== Escherichia coli yidA (Sugar phosphatase YidA) ==

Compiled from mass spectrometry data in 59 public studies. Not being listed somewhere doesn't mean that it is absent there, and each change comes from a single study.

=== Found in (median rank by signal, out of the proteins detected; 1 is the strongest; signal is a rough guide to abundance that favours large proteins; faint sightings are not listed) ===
* cultured cells (Escherichia coli with Piromyces finnis) — #630 of 1600 (1 study)
* cultured cells — #740 of 1800 (53 studies, middle half 590 to 860)
* cultured cells (Escherichia coli with Escherichia virus T7) — #930 of 2700 (1 study)
* cultured cells (Escherichia coli with Eggerthella lenta) — #680 of 1300 (1 study)
* adhered cells — #630 of 1000 (1 study)
* biofilm — #910 of 2100 (2 studies, 830 to 980)
* cultured cells (Escherichia coli with Escherichia phage hildybeyeler) — #1100 of 2400 (1 study)

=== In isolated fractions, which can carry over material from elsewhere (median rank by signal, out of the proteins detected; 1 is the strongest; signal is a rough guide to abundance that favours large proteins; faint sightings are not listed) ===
* cultured cells, soluble fraction — #560 of 2100 (1 study)

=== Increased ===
* 90 min outgrowth vs stationary phase (0 min) [Escherichia coli K-12 cells growing in LB]: 2.7x (n=2)
* hfq deletion vs wild type [Escherichia coli K-12 MG1655 cells grown in Gutnick minimal medium and nitrogen-starved for 24 h]: 1.4x (n=3)
* 5x rnpA49 amplification vs rnpA49 parent, both at 30 C [Escherichia coli K-12 MG1655 cultures]: 5.5x (n=2)
* 5x rnpA49 amplification vs rnpA49 parent, both at 40 C [Escherichia coli K-12 MG1655 cultures]: 5.1x (n=2)

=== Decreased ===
* sdsR deletion vs wild type [Escherichia coli K-12 MG1655 cells grown in Gutnick minimal medium and nitrogen-starved for 24 h]: 1.6x (n=3)